**Protein abundance in Synechocystis sp. PCC 6803 running on Gallionella Form II Rubisco at 5% CO2 without oxygen [1-377 of 1509]**

These Synechocystis sp. PCC 6803 cells have their native Form I Rubisco repressed by CRISPR interference. They instead express CbbM, a Form II Rubisco from the bacterium Gallionella that has a high carboxylation rate but poor discrimination against oxygen. The cultures were induced with anhydrotetracycline and grown in photobioreactors on 5% CO2 in nitrogen.

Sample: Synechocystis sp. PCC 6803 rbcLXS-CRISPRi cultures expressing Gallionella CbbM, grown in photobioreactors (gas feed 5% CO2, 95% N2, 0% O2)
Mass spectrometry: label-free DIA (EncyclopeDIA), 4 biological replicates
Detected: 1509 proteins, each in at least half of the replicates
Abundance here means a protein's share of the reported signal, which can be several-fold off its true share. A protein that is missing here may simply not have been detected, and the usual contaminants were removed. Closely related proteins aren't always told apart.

Rank	Gene name	Protein id	Protein name	Abundance (%)
1	cpcA	Q54715	C-phycocyanin alpha subunit	5.9
2	WTGAL	WTGAL		4
3	apcA	Q01951	Allophycocyanin alpha chain	3.9
4	groEL1	Q05972	Chaperonin GroEL 1	3.7
5	glnA	P77961	Glutamine synthetase	3.3
6	apcB	Q01952	Allophycocyanin beta chain	2.2
7	rplL	P23349	Large ribosomal subunit protein bL12	2.2
8	tuf	P74227	Elongation factor Tu	2.1
9	groEL2	P22034	Chaperonin GroEL 2	1.6
10	slr2094	P73922	D-fructose 1,6-bisphosphatase class 2/sedoheptulose 1,7-bisphosphatase	1.4
11	hup	P73418	DNA-binding protein HU	1.3
12	ccmK1	P72760	Carboxysome shell protein CcmK1	1.2
13	dnaK2	P22358	Chaperone protein DnaK2	1.2
14	tktA	P73282	Transketolase	1.1
15	cpcG	P73093	Phycobilisome rod-core linker polypeptide CpcG	1
16	petH	Q55318	Ferredoxin--NADP reductase	1
17	guaB	P73853	IMP dehydrogenase subunit	1
18	psbU	Q55332	Photosystem II extrinsic protein U	0.85
19	sll1559	P74281	Soluble hydrogenase 42 kD subunit	0.85
20	sll0359	P74426	Sll0359 protein	0.84
21	gap2	P80505	Glyceraldehyde-3-phosphate dehydrogenase 2	0.72
22	slr1198	P73348	Rehydrin	0.69
23	ppa	P80507	Inorganic pyrophosphatase	0.67
24	gnd	P52208	6-phosphogluconate dehydrogenase, decarboxylating	0.67
25	rpsE	P73304	Small ribosomal subunit protein uS5	0.67
26	rplE	P73308	Large ribosomal subunit protein uL5	0.66
27	rpsR	P48946	Small ribosomal subunit protein bS18	0.64
28	groES	Q05971	Co-chaperonin GroES	0.56
29	fbaA	Q55664	Fructose-bisphosphate aldolase class 2	0.55
30	cpcC1	P73203	Phycobilisome 32.1 kDa linker polypeptide, phycocyanin-associated, rod 1	0.55
31	slr1513	P73954	Membrane-associated protein slr1513	0.51
32	slr1847	P73057	Nucleoid-associated protein slr1847	0.51
33	ilvC	P29107	Ketol-acid reductoisomerase (NADP(+))	0.51
34	slr0821	P74060	Putative sulfur carrier protein slr0821	0.5
35	atpD	P26527	ATP synthase subunit beta	0.5
36	eno	P77972	Enolase	0.47
37	tig	Q55511	Trigger factor	0.47
38	rpsG	P74229	Small ribosomal subunit protein uS7	0.46
39	cpcB	Q54714	C-phycocyanin beta subunit	0.46
40	pnp	P72659	Polyribonucleotide nucleotidyltransferase	0.44
41	frr	P74456	Ribosome-recycling factor	0.43
42	cpcD	P73202	Phycobilisome 8.9 kDa linker polypeptide, phycocyanin-associated, rod	0.41
43	rpsM	P73299	Small ribosomal subunit protein uS13	0.41
44	rpsJ	P74226	Small ribosomal subunit protein uS10	0.38
45	rplA	P36236	Large ribosomal subunit protein uL1	0.38
46	psbV	Q55013	Photosystem II extrinsic protein V	0.38
47	grpE	Q59978	Protein GrpE	0.38
48	sll1130	P73488	Sll1130 protein	0.37
49	hemE	P54224	Uroporphyrinogen decarboxylase	0.36
50	mrgA	P73321	Protein MrgA	0.36
51	hemL	Q55665	Glutamate-1-semialdehyde 2,1-aminomutase	0.35
52	lexA	P73722	Transcription regulator LexA	0.35
53	rplN	P73310	Large ribosomal subunit protein uL14	0.33
54	ilvE	P54691	Probable branched-chain-amino-acid aminotransferase	0.33
55	slr1852	P73603	Slr1852 protein	0.32
56	rpsD	P48939	Small ribosomal subunit protein uS4	0.32
57	sll0529	Q55517	Sll0529 protein	0.31
58	rpsP	P74410	Small ribosomal subunit protein bS16	0.31
59	carB	Q55756	Carbamoyl phosphate synthase large chain	0.31
60	ilvD	P74689	Dihydroxy-acid dehydratase	0.31
61	rpsS	P73316	Small ribosomal subunit protein uS19	0.31
62	apcE	Q55544	Phycobiliprotein ApcE	0.31
63	rplB	P73317	Large ribosomal subunit protein uL2	0.31
64	ccmK2	P72761	Carboxysome shell protein CcmK2	0.31
65	trxA	P52231	Thioredoxin	0.3
66	rpsI	P73293	Small ribosomal subunit protein uS9	0.3
67	gshB	P73493	Glutathione synthetase	0.3
68	rpmC	P73312	Large ribosomal subunit protein uL29	0.3
69	apcD	P72870	Allophycocyanin subunit alpha-B	0.29
70	hofG	P73704	General secretion pathway protein G	0.28
71	pgi	P52983	Glucose-6-phosphate isomerase	0.28
72	sll1621	P73728	Peroxiredoxin sll1621	0.27
73	purH	P74741	Bifunctional purine biosynthesis protein PurH	0.27
74	prc	P73458	Carboxyl-terminal-processing protease	0.27
75	sat	P74241	Sulfate adenylyltransferase	0.27
76	ssl3364	P73654	Ssl3364 protein	0.26
77	sir	P72854	Sulfite reductase [ferredoxin]	0.26
78	slr1855	P73606	Slr1855 protein	0.26
79	atpA	P27179	ATP synthase subunit alpha	0.25
80	sll1873	P74135	Sll1873 protein	0.25
81	gatB	P74215	Aspartyl/glutamyl-tRNA(Asn/Gln) amidotransferase subunit B	0.24
82	psbO	P10549	Photosystem II extrinsic protein O	0.24
83	ssl0242	P74470	Ssl0242 protein	0.24
84	psaE	P12975	Photosystem I reaction center subunit IV	0.24
85	ndk	P74494	Nucleoside diphosphate kinase	0.24
86	rplM	P73294	Large ribosomal subunit protein uL13	0.24
87	sll1785	P73600	Sll1785 protein	0.23
88	cpcC2	P73204	Phycobilisome 32.1 kDa linker polypeptide, phycocyanin-associated, rod 2	0.23
89	rplD	P73319	Large ribosomal subunit protein uL4	0.23
90	ssl0352	P74795	Ssl0352 protein	0.23
91	gltB	P55037	Ferredoxin-dependent glutamate synthase 1	0.23
92	slr1251	P73789	Peptidyl-prolyl cis-trans isomerase slr1251	0.22
93	rplK	P36237	Large ribosomal subunit protein uL11	0.22
94	apcC	Q01950	Phycobilisome 7.8 kDa linker polypeptide, allophycocyanin-associated, core	0.22
95	rpsO	P72866	Small ribosomal subunit protein uS15	0.22
96	slr0193	Q55765	RNA-binding protein	0.22
97	glgC	P52415	Glucose-1-phosphate adenylyltransferase	0.22
98	sll0185	Q55770	Sll0185 protein	0.22
99	dapL	Q55828	LL-diaminopimelate aminotransferase	0.21
100	icd	P80046	Isocitrate dehydrogenase [NADP]	0.21
101	sll1762	P73643	Sll1762 protein	0.21
102	metK	P72871	S-adenosylmethionine synthase	0.21
103	sodB	P77968	Superoxide dismutase [Fe]	0.21
104	rpoC2	P73334	DNA-directed RNA polymerase subunit beta'	0.21
105	rplO	P73303	Large ribosomal subunit protein uL15	0.2
106	pepA	P73971	Probable cytosol aminopeptidase	0.2
107	psaC	P32422	Photosystem I iron-sulfur center	0.19
108	sll0788	Q55943	Sll0788 protein	0.19
109	acpP	P20804	Acyl carrier protein	0.18
110	rpsC	P73314	Small ribosomal subunit protein uS3	0.18
111	rplR	P73305	Large ribosomal subunit protein uL18	0.18
112	gltS	P55038	Ferredoxin-dependent glutamate synthase 2	0.18
113	lpdA	P72740	Dihydrolipoyl dehydrogenase	0.18
114	nirA	Q55366	Ferredoxin--nitrite reductase	0.18
115	pgk	P74421	Phosphoglycerate kinase	0.18
116	hpf	P74518	Ribosome hibernation promotion factor	0.18
117	pstS	P73785	Phosphate-binding protein	0.18
118	futA2	Q55835	Iron uptake protein A2	0.18
119	psaA	P29254	Photosystem I P700 chlorophyll a apoprotein A1	0.17
120	sll0822	Q55432	Sll0822 protein	0.17
121	amiC	P74390	Negative aliphatic amidase regulator	0.17
122	vipp1	Q55707	Membrane-associated protein Vipp1	0.17
123	bfrA	P24602	Bacterial ferritin	0.17
124	psaL	P37277	Photosystem I reaction center subunit XI	0.17
125	ssr1528	P74769	Ssr1528 protein	0.17
126	rplI	P42352	Large ribosomal subunit protein bL9	0.17
127	psaB	P29255	Photosystem I P700 chlorophyll a apoprotein A2	0.16
128	cbbL	P54205	Ribulose bisphosphate carboxylase large chain	0.16
129	slr0924	Q55386	Slr0924 protein	0.16
130	ahcY	P74008	Adenosylhomocysteinase	0.16
131	rplF	P73306	Large ribosomal subunit protein uL6	0.16
132	slr0600	P74746	Slr0600 protein	0.16
133	tpiA	Q59994	Triosephosphate isomerase	0.16
134	psaD	P19569	Photosystem I reaction center subunit II	0.16
135	rpsH	P73307	Small ribosomal subunit protein uS8	0.16
136	acnB	P74582	Aconitate hydratase B	0.16
137	sll0408	Q55118	Putative thylakoid lumen peptidyl-prolyl cis-trans isomerase sll0408	0.15
138	glgB	P52981	1,4-alpha-glucan branching enzyme GlgB	0.15
139	P72798	P72798		0.15
140	zwf	P73411	Glucose-6-phosphate 1-dehydrogenase	0.15
141	bfrB	P73287	Bacterioferritin BfrB	0.14
142	rplS	P36239	Large ribosomal subunit protein bL19	0.14
143	gatA	P73558	Glutamyl-tRNA(Gln) amidotransferase subunit A	0.14
144	sll0742	Q55991	Sll0742 protein	0.14
145	sll0173	Q55557	Virginiamycin B lyase	0.14
146	apcF	P74551	Allophycocyanin subunit beta-18	0.14
147	sqdB	P73128	Sulfolipid biosynthesis protein SqdB	0.14
148	glgP	P73546	Alpha-1,4 glucan phosphorylase	0.13
149	psbC	P09193	Photosystem II CP43 reaction center protein	0.13
150	rpiA	Q55766	Ribose-5-phosphate isomerase A	0.13
151	glgA1	P74521	Glycogen synthase 1	0.13
152	gap1	P49433	Glyceraldehyde-3-phosphate dehydrogenase 1	0.13
153	ssl0467	P73875	Ssl0467 protein	0.13
154	slr1557	P74588	Slr1557 protein	0.13
155	purC	P73471	Phosphoribosylaminoimidazole-succinocarboxamide synthase	0.13
156	adk1	P73302	Adenylate kinase 1	0.13
157	rpsK	P73298	Small ribosomal subunit protein uS11	0.12
158	rpoB	P77965	DNA-directed RNA polymerase subunit beta	0.12
159	hisC	P73807	Histidinol-phosphate aminotransferase	0.12
160	sll0224	P72707	Sll0224 protein	0.12
161	slr0729	P72673	Thylakoid-associated protein slr0729	0.12
162	slr1273	P74185	Slr1273 protein	0.12
163	drgA	Q55233	Protein DrgA	0.12
164	thrS	Q55806	Threonine--tRNA ligase	0.12
165	sll1663	P72807	Sll1663 protein	0.11
166	fusA	P28371	Elongation factor G 1	0.11
167	rplC	P73320	Large ribosomal subunit protein uL3	0.11
168	sll0837	P73762	Sll0837 protein	0.11
169	sll1830	P73120	Sll1830 protein	0.11
170	rplQ	P73296	Large ribosomal subunit protein bL17	0.11
171	aroA	Q59975	3-phosphoshikimate 1-carboxyvinyltransferase	0.11
172	amiA	P73736	N-acetylmuramoyl-L-alanine amidase	0.11
173	purB	P74384	Adenylosuccinate lyase	0.11
174	slr1854	P73605	Slr1854 protein	0.11
175	slr1160	P74233	Slr1160 protein	0.11
176	slr0709	P52761	RutC family protein slr0709	0.11
177	hemB	P77969	Delta-aminolevulinic acid dehydratase	0.11
178	sll0293	Q55547	Sll0293 protein	0.11
179	slr1140	P73264	3-amino-5-hydroxybenzoic acid synthase	0.11
180	sll1306	P73597	Sll1306 protein	0.11
181	nrtA	P73452	Nitrate/nitrite binding protein NrtA	0.1
182	cphB	P73832	Cyanophycinase	0.1
183	hemF	P72848	Oxygen-dependent coproporphyrinogen-III oxidase	0.1
184	leuB	P73960	3-isopropylmalate dehydrogenase	0.1
185	rpsT	P73336	Small ribosomal subunit protein bS20	0.099
186	tsf	P74070	Elongation factor Ts	0.099
187	gltX	Q55778	Glutamate--tRNA ligase	0.098
188	serS	P73201	Serine--tRNA ligase	0.097
189	asnS	P52276	Asparagine--tRNA ligase	0.097
190	fabF	P73283	3-oxoacyl-[acyl-carrier-protein] synthase 2	0.096
191	slr0453	P74690	Probable phosphoketolase	0.096
192	slr0148	P74447	Ferredoxin	0.096
193	slr1908	P73103	Slr1908 protein	0.095
194	pepP	P74468	Xaa-Pro aminopeptidase	0.093
195	cynS	Q55367	Cyanate hydratase	0.092
196	glgA2	P72623	Probable glycogen synthase 2	0.092
197	prlC	P74571	oligopeptidase A	0.092
198	dnaK1	Q55154	Chaperone protein dnaK1	0.089
199	rps1A	P73530	Small ribosomal subunit protein bS1A	0.089
200	pheT	P74296	Phenylalanine--tRNA ligase beta subunit	0.089
201	spkB	P74297	Serine/threonine-protein kinase B	0.087
202	petE	P21697	Plastocyanin	0.086
203	rpe	P74061	Ribulose-phosphate 3-epimerase	0.085
204	aspC	Q55128	Aspartate aminotransferase	0.085
205	psb28	Q55356	Photosystem II reaction center Psb28 protein	0.084
206	argG	P77973	Argininosuccinate synthase	0.084
207	argF	Q55497	Ornithine carbamoyltransferase	0.084
208	hemC	P73660	Porphobilinogen deaminase	0.083
209	sll0735	P74630	Sll0735 protein	0.082
210	glyA	P77962	Serine hydroxymethyltransferase	0.082
211	sll1863	P74485	Sll1863 protein	0.081
212	valS	Q55522	Valine--tRNA ligase	0.081
213	fmt	Q55163	Methionyl-tRNA formyltransferase	0.08
214	slr1841	P73409	Slr1841 protein	0.08
215	argC	P54899	N-acetyl-gamma-glutamyl-phosphate reductase	0.079
216	infC	P72874	Translation initiation factor IF-3	0.079
217	slr1735	P73721	ABC transporter	0.077
218	nusG	P36265	Transcription termination/antitermination protein NusG	0.076
219	fcl	P72585	GDP-L-fucose synthase	0.075
220	slr0455	P74694	Slr0455 protein	0.075
221	slr0923	Q55385	Probable small ribosomal subunit protein cS23	0.075
222	clpC	Q55662	ATP-dependent Clp protease regulatory subunit	0.075
223	gcvH	P73560	Glycine cleavage system H protein	0.074
224	dapF	P74667	Diaminopimelate epimerase	0.074
225	rps1b	P74142	Small ribosomal subunit protein bS1B	0.074
226	ccmA	P72864	Carboxysome formation protein	0.073
227	rplW	P73318	Large ribosomal subunit protein uL23	0.073
228	sll0576	P74729	HrEpiB	0.072
229	infB	P72689	Translation initiation factor IF-2	0.072
230	clpP1	P54416	ATP-dependent Clp protease proteolytic subunit 1	0.072
231	ureB	P74386	Urease subunit beta	0.072
232	slr1963	P74102	Orange carotenoid-binding protein	0.071
233	psbB	P05429	Photosystem II CP47 reaction center protein	0.07
234	efp	Q55119	Elongation factor P	0.07
235	slr1576	P74609	Slr1576 protein	0.07
236	gabD	Q55585	Probable succinate-semialdehyde dehydrogenase [NADP(+)]	0.069
237	rpoA	P73297	DNA-directed RNA polymerase subunit alpha	0.068
238	fabI	P73016	Enoyl-[acyl-carrier-protein] reductase [NADH] FabI	0.068
239	ssr3122	P73055	Uncharacterized protein ssr3122	0.067
240	asd	Q55512	Aspartate-semialdehyde dehydrogenase	0.067
241	slr1600	P72985	Slr1600 protein	0.067
242	hisD	P73058	Histidinol dehydrogenase	0.066
243	ileS	P73505	Isoleucine--tRNA ligase	0.066
244	gatC	Q55450	Glutamyl-tRNA(Gln) amidotransferase subunit C	0.066
245	sll1784	P73601	Sll1784 protein	0.066
246	slr0420	Q55747	Slr0420 protein	0.065
247	aroC	P23353	Chorismate synthase	0.065
248	sll0872	P73565	Sll0872 protein	0.064
249	leuC	P54384	3-isopropylmalate dehydratase large subunit	0.064
250	ssl1972	P72925	UPF0367 protein ssl1972	0.063
251	lig	P73196	DNA ligase	0.063
252	slr1102	P72746	Slr1102 protein	0.063
253	rpsU	P48949	Small ribosomal subunit protein bS21	0.062
254	katG	P73911	Catalase-peroxidase	0.062
255	sll1307	P73596	Sll1307 protein	0.061
256	chlP	Q55087	Geranylgeranyl diphosphate reductase	0.06
257	psbD	P09192	Photosystem II D2 protein	0.06
258	phaB	P73826	Acetoacetyl-CoA reductase	0.06
259	slr0841	Q55426	Slr0841 protein	0.059
260	degT	P74668	Pleiotropic regulatory protein	0.059
261	accD	Q57417	Acetyl-coenzyme A carboxylase carboxyl transferase subunit beta	0.059
262	ndhH	P27724	NAD(P)H-quinone oxidoreductase subunit H	0.059
263	argD	P73133	Acetylornithine aminotransferase	0.059
264	slr0537	Q55480	Uncharacterized sugar kinase slr0537	0.057
265	cpcL	P74625	Photosystem I-associated linker protein CpcL	0.057
266	trpE	P20170	Anthranilate synthase component 1	0.057
267	psaF	P29256	Photosystem I reaction center subunit III	0.057
268	hoxF	P74024	Hydrogenase subunit	0.056
269	rpoC1	P74177	DNA-directed RNA polymerase subunit gamma	0.056
270	sll1911	P73253	Sll1911 protein	0.056
271	slr0476	Q55171	Slr0476 protein	0.056
272	cysK	P73410	Cysteine synthase	0.055
273	cysM	P72662	cysteine synthase	0.055
274	psbE	P09190	Cytochrome b559 subunit alpha	0.055
275	gltD	P72762	NADH-glutamate synthase small subunit	0.055
276	rplT	P48957	Large ribosomal subunit protein bL20	0.054
277	sll1188	P72845	Sll1188 protein	0.053
278	trpS	P73655	Tryptophan--tRNA ligase	0.053
279	ccmL	P72759	Carboxysome shell vertex protein CcmL	0.053
280	rplJ	P23350	Large ribosomal subunit protein uL10	0.053
281	sll1298	P73163	Putative carboxymethylenebutenolidase	0.053
282	gpmI	P74507	2,3-bisphosphoglycerate-independent phosphoglycerate mutase	0.053
283	sll0314	Q55648	Sll0314 protein	0.052
284	psbA2	P16033	Photosystem II protein D1 2	0.052
285	sigA	P74565	RNA polymerase sigma factor SigA	0.052
286	ilvB	P73918	Acetolactate synthase	0.052
287	prk	P37101	Phosphoribulokinase	0.052
288	petC2	P26290	Cytochrome b6-f complex iron-sulfur subunit 2	0.052
289	rpmE	P73292	Large ribosomal subunit protein bL31	0.052
290	rpmB	P72851	Large ribosomal subunit protein bL28	0.051
291	rpsB	P74071	Small ribosomal subunit protein uS2	0.05
292	sll0858	P73742	Sll0858 protein	0.05
293	speA1	P74576	Biosynthetic arginine decarboxylase 1	0.05
294	slr1409	P73594	WD repeat-containing protein slr1409	0.049
295	malQ	P72785	4-alpha-glucanotransferase	0.048
296	mtnP	P0DJF8	S-methyl-5'-thioadenosine phosphorylase	0.048
297	sll1380	P74162	Sll1380 protein	0.048
298	clpR	P74466	Putative ATP-dependent Clp protease proteolytic subunit-like	0.048
299	slr0001	Q55660	Slr0001 protein	0.048
300	serA	P73821	D-3-phosphoglycerate dehydrogenase	0.048
301	lysS	P73443	Lysine--tRNA ligase	0.047
302	cpcS2	P73092	Chromophore lyase CpcS/CpeS 2	0.047
303	slr0326	Q55533	Slr0326 protein	0.047
304	sll1769	P73628	Thylakoid protein sll1769	0.046
305	dapA	Q55513	4-hydroxy-tetrahydrodipicolinate synthase	0.046
306	slr0073	Q55788	Sensory transduction histidine kinase	0.045
307	slr1150	P73279	Slr1150 protein	0.045
308	sll5034	Q6ZEU6	Sll5034 protein	0.045
309	rplY	P73289	Large ribosomal subunit protein bL25	0.045
310	cphA	P73833	Cyanophycin synthetase	0.045
311	slr1266	P74179	Slr1266 protein	0.044
312	sll1771	P73626	Sll1771 protein	0.044
313	pdhB	P73405	Pyruvate dehydrogenase E1 beta subunit	0.044
314	epsB	P72877	Exopolysaccharide export protein	0.044
315	sll0873	P73562	Carboxyaminopropylagmatine decarboxylase	0.044
316	ndhK1	P19050	NAD(P)H-quinone oxidoreductase subunit K 1	0.044
317	ssr2857	P73213	Ssr2857 protein	0.044
318	slr1410	P73595	Uncharacterized WD repeat-containing protein slr1410	0.044
319	gad	P73043	Glutamate decarboxylase	0.043
320	ureC	P73061	Urease subunit alpha	0.043
321	slr6014	Q6YRT1	Slr6014 protein	0.042
322	petA	P26287	Cytochrome f	0.042
323	slr0825	Q55413	Slr0825 protein	0.042
324	me	P72661	Malic enzyme	0.042
325	sll1734	P73393	Sll1734 protein	0.041
326	slr0962	P72852	Slr0962 protein	0.041
327	sll1884	P74121	Sll1884 protein	0.041
328	ytfC	P73037	Peptidyl-prolyl cis-trans isomerase	0.041
329	argB	P73326	Acetylglutamate kinase	0.041
330	proC	P74572	Pyrroline-5-carboxylate reductase	0.041
331	rplP	P73313	Large ribosomal subunit protein uL16	0.04
332	proS	P73942	Proline--tRNA ligase	0.04
333	slr1900	P73328	Slr1900 protein	0.04
334	ribH	P73527	6,7-dimethyl-8-ribityllumazine synthase	0.04
335	ssl1918	P73031	Ssl1918 protein	0.04
336	rpsL	P74230	Small ribosomal subunit protein uS12	0.039
337	slr1322	P74002	Metalloprotease slr1322	0.039
338	sll0422	P74383	Isoaspartyl peptidase/L-asparaginase	0.039
339	argJ	P74122	Arginine biosynthesis bifunctional protein ArgJ	0.039
340	sll0243	P73895	Sll0243 protein	0.039
341	purD	P74232	Phosphoribosylamine--glycine ligase	0.039
342	rplV	P73315	Large ribosomal subunit protein uL22	0.038
343	mom72	P72802	Mitochondrial outer membrane 72K protein	0.038
344	ndhO	P74771	NAD(P)H-quinone oxidoreductase subunit O	0.038
345	hpcE	P73637	5-oxo-1,2,5-tricarboxilic-3-penten acid decarboxilase/isomer	0.038
346	sll0272	P74394	Sll0272 protein	0.038
347	ssl2667	P74558	NifU protein	0.038
348	fbp	P74324	Fructose-1,6-bisphosphatase class 1	0.037
349	slr0782	Q55629	L-amino acid dehydrogenase	0.037
350	slr0581	Q55408	Slr0581 protein	0.037
351	gpx2	P73824	Hydroperoxy fatty acid reductase Gpx2	0.037
352	sll1654	P72817	Universal stress protein Sll1654	0.036
353	slr2144	P73681	Slr2144 protein	0.036
354	sll0623	P74577	Sll0623 protein	0.036
355	slr1205	P73355	Ferredoxin component	0.036
356	sll0274	P74392	Sll0274 protein	0.036
357	slr1780	P72777	Ycf54-like protein	0.036
358	slr1853	P73604	Slr1853 protein	0.036
359	por	Q59987	Light-dependent protochlorophyllide reductase	0.035
360	rplX	P73309	Large ribosomal subunit protein uL24	0.035
361	sll1338	P74534	Sll1338 protein	0.035
362	gcvP	P74416	Glycine dehydrogenase (decarboxylating)	0.034
363	sll0236	P73902	Sll0236 protein	0.034
364	rre1	P72781	Response regulator Rre1	0.034
365	ssl3044	P74283	Hydrogenase component	0.034
366	cbbS	P54206	Ribulose bisphosphate carboxylase small subunit	0.034
367	rpmA	P74267	Large ribosomal subunit protein bL27	0.034
368	fda	P74309	Fructose-bisphosphate aldolase class 1	0.034
369	ggpS	P74258	Glucosylglycerol-phosphate synthase	0.034
370	ddl	P73632	D-alanine--D-alanine ligase	0.033
371	slr0605	P74752	Slr0605 protein	0.033
372	slr1407	P73593	Slr1407 protein	0.033
373	sll1891	P74109	Sll1891 protein	0.033
374	atpF	P27181	ATP synthase subunit b	0.033
375	slr0876	P73556	Slr0876 protein	0.033
376	frmA	P73138	S-(hydroxymethyl)glutathione dehydrogenase	0.032
377	ftrC	Q55389	Ferredoxin-thioredoxin reductase, catalytic chain	0.032

The heterologous Gallionella Rubisco ranks among the most abundant proteins, just behind C-phycocyanin alpha. The native Rubisco large subunit is not among the leading proteins. Phycobilisome proteins, chaperonins, glutamine synthetase and translation factors make up much of the top of the list.